Saccharomyces cerevisiae Protein GTS1 (GTS1)

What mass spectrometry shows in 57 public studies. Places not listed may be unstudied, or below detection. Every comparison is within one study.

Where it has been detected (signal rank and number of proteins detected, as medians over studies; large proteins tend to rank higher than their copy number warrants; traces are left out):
- cultured cells	rank 1700 of 3500 (49 studies, middle half 1300 to 2000)
- colonies	rank 1600 of 2500 (1 study)

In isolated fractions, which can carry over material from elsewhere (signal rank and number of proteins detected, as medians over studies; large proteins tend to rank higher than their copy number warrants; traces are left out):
- cultured cells, crude membranes	rank 780 of 3500 (1 study)

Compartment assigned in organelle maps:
- actin-associated (UniProt gives nucleus)	yeast cells
- actin cytoskeleton (UniProt gives nucleus)	yeast cells

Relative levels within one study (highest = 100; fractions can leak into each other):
- fractions of cultured cells: ER membranes, Rtn1 immunoisolation 100, crude membranes 60, whole 36, carbonate-washed membranes 35
- fractions of cultured cells: 30 kDa filter retentate 100, 100 kDa filter retentate 42, 50 kDa filter retentate 33

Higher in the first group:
- nitrogen limitation (C/N 30) vs carbon limitation, in Saccharomyces cerevisiae chemostat cultures at dilution rate 0.2 per hour: 1.8x (n=2)
- nitrogen limitation (C/N 50) vs carbon limitation, in Saccharomyces cerevisiae chemostat cultures at dilution rate 0.2 per hour: 2.2x (n=2)
- nitrogen limitation (C/N 115) vs carbon limitation, in Saccharomyces cerevisiae chemostat cultures at dilution rate 0.2 per hour: 2.7x (n=2)

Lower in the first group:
- ndt80 deletion vs wild type, both at 10 h in sporulation medium, in diploid SK1 budding yeast cells: 1.6x (n=3)

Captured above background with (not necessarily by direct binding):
- eGFP-Atg8 pull-down (wild-type Ede1) vs untagged control, in anti-GFP pull-downs from rapamycin-treated Saccharomyces cerevisiae cells: 3.3x (n=4)
- eGFP-Atg8 pull-down (Ede1 AIM mutant) vs untagged control, in anti-GFP pull-downs from rapamycin-treated Saccharomyces cerevisiae cells: 4x (n=4)
- TurboID-V5-Rts3 vs TurboID-V5-Envy, in streptavidin pull-downs from biotin-labelled Saccharomyces cerevisiae cells treated with rapamycin (200 ng/ml, 30 min): 4.5x (n=3)
- TurboID-V5-Rts3 vs NLS-TurboID-V5-Envy, in streptavidin pull-downs from biotin-labelled Saccharomyces cerevisiae cells treated with rapamycin (200 ng/ml, 30 min): 3.1x (n=3)

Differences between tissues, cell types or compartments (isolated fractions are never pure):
- Elo3-isolated ER membranes vs whole cell lysate, in Saccharomyces cerevisiae cells expressing Elo3 bait grown in SCD complete medium: 3x lower (n=3)
- Rtn1-isolated ER membranes vs whole cell lysate, in Saccharomyces cerevisiae cells expressing Rtn1 bait grown in SCD complete medium: 3.4x lower (n=3)

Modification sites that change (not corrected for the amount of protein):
- S153 phosphorylation (P40956): rapamycin for 1 h vs untreated, in npr1 deletion cells, in Saccharomyces cerevisiae cells grown in synthetic dextrose complete medium: 2.2x higher (n=3)
- S153 phosphorylation (P40956): starvation vs exponential growth, in Saccharomyces cerevisiae BY4741 cells: 9.8x higher (n=2)
- S179 phosphorylation (P40956): 8 days of starvation vs exponential growth, both untreated, in Saccharomyces cerevisiae cells grown in SD medium: quantified only in day 8 untreated (n=3)
- S184 phosphorylation (P40956): nitrogen starvation vs exponential growth, wild type, in Saccharomyces cerevisiae wild-type cells grown in synthetic dextrose complete medium: 2.2x higher (n=6)
- S184 phosphorylation (P40956): starvation vs exponential growth, in Saccharomyces cerevisiae BY4741 cells: 20x higher (n=2)
- S187 phosphorylation (P40956): starvation vs exponential growth, in Saccharomyces cerevisiae BY4741 cells: 8.9x higher (n=2)
- S236 phosphorylation (P40956): nitrogen starvation vs exponential growth, wild type, in Saccharomyces cerevisiae wild-type cells grown in synthetic dextrose complete medium: 1.6x lower (n=6)
- S236 phosphorylation (P40956): starvation vs exponential growth, in Saccharomyces cerevisiae BY4741 cells: 9.1x higher (n=2)
- S237 phosphorylation (P40956): nitrogen starvation vs exponential growth, wild type, in Saccharomyces cerevisiae wild-type cells grown in synthetic dextrose complete medium: 1.6x lower (n=6)
- S237 phosphorylation (P40956): starvation vs exponential growth, in Saccharomyces cerevisiae BY4741 cells: 14x higher (n=2)
- S240 phosphorylation (P40956): starvation vs exponential growth, in Saccharomyces cerevisiae BY4741 cells: 30x higher (n=2)
- S242 phosphorylation (P40956): nitrogen starvation vs exponential growth, wild type, in Saccharomyces cerevisiae wild-type cells grown in synthetic dextrose complete medium: 4.6x higher (n=6)
- S248 phosphorylation (P40956): rapamycin for 1 h vs untreated, in npr1 deletion cells, in Saccharomyces cerevisiae cells grown in synthetic dextrose complete medium: 1.7x higher (n=3)
- S281 phosphorylation (P40956): starvation vs exponential growth, in Saccharomyces cerevisiae BY4741 cells: 2.6x lower (n=2)
- T249 phosphorylation (P40956): rim15 deletion vs wild type, both treated with rapamycin for 1 h, in Saccharomyces cerevisiae cells grown in synthetic dextrose complete medium: 3.7x lower (n=3)
- T249 phosphorylation (P40956): 8 days of starvation vs exponential growth, both untreated, in Saccharomyces cerevisiae cells grown in SD medium: 4.5x higher (n=3)
- T249 phosphorylation (P40956): starvation vs exponential growth, in Saccharomyces cerevisiae BY4741 cells: 4.3x higher (n=2)